## RAB7A – RAB7A, member RAS oncogene family in Sus scrofa [A0A480T5S7]

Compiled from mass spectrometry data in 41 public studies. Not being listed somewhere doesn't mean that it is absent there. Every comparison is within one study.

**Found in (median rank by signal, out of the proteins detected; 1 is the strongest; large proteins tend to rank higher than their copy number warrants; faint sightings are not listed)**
pancreatic ductal organoids: rank 240 of 8300 (1 study)
pituitary gland: rank 250 of 6400 (1 study)
IPEC-J2 cells (Sus scrofa with Salmonella enterica): rank 150 of 2100 (1 study)
fermented sausage (Sus scrofa with Lactococcus lactis): rank 160 of 1900 (1 study)
IPEC-J2 cells: rank 180 of 2000 (1 study)
longissimus dorsi muscle: rank 280 of 5100 (1 study)
proximal colon: rank 300 of 3500 (1 study)
pancreas: rank 400 of 6500 (2 studies, 380 to 430)
caudate nucleus: rank 380 of 5100 (1 study)
lung: rank 400 of 4600 (1 study)
airway leukocytes: rank 310 of 2400 (1 study)
kidney: rank 390 of 3300 (1 study)
distal colon: rank 420 of 3200 (1 study)
lung: rank 490 of 4200 (2 studies, 360 to 620)
jejunum (Sus scrofa domesticus with Porcine epidemic diarrhea virus): rank 270 of 1300 (1 study)
ileum: rank 440 of 3300 (1 study)
lung upper lobe: rank 420 of 2900 (1 study)
artery: rank 360 of 2100 (1 study)
anterior pituitary cells: rank 640 of 6400 (1 study)
cerebral cortex: rank 540 of 4600 (1 study)
jejunum: rank 290 of 1300 (1 study)
lung lower lobe: rank 460 of 3200 (1 study)
breast: rank 390 of 2200 (1 study)
stomach pylorus: rank 480 of 3000 (1 study)
jejunum: rank 510 of 3500 (1 study)
peripheral blood mononuclear cells: rank 480 of 2800 (1 study)
glomerulus: rank 390 of 1400 (1 study)
small intestine submucosa: rank 390 of 1300 (1 study)
sperm: rank 460 of 1800 (1 study)
endometrium: rank 810 of 5100 (1 study)
granulosa cells: rank 700 of 3700 (2 studies, 560 to 830)
cecum: rank 710 of 3500 (1 study)
stomach fundus: rank 630 of 2400 (1 study)
articular cartilage: rank 300 of 520 (1 study)
liver: rank 810 of 3700 (2 studies, 710 to 900)
left atrium: rank 980 of 5200 (1 study)
left ventricle: rank 1100 of 5000 (1 study)
heart: rank 780 of 2400 (1 study)
heart: rank 610 of 1400 (1 study)
right ventricle: rank 1200 of 5000 (1 study)
right atrium: rank 1200 of 5200 (1 study)
blood plasma: rank 660 of 1000 (1 study)
oocytes: rank 850 of 1700 (1 study)
vocal fold: rank 890 of 1600 (1 study)
skeletal muscle: rank 1300 of 3000 (1 study)
heart left ventricle: rank 870 of 1300 (1 study)
duodenum: rank 1800 of 3500 (1 study)

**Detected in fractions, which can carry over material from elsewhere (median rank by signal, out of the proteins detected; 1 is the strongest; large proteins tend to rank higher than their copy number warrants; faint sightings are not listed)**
gastric parietal cells, tubulovesicles: rank 59 of 2400 (1 study)
gastric parietal cells, stimulation-associated vesicles: rank 91 of 2400 (1 study)
milk, extracellular vesicles: rank 71 of 280 (1 study)
artery, decellularized extracellular matrix: rank 290 of 2400 (1 study)
seminal plasma, extracellular vesicles: rank 250 of 1500 (4 studies, 230 to 280)
kidney, cytosol: rank 270 of 1600 (1 study)

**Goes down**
longissimus dorsi muscle of small-body Lijiang pigs | 6 months vs 0 months old, small-body Lijiang pigs | 1.6× (n=3)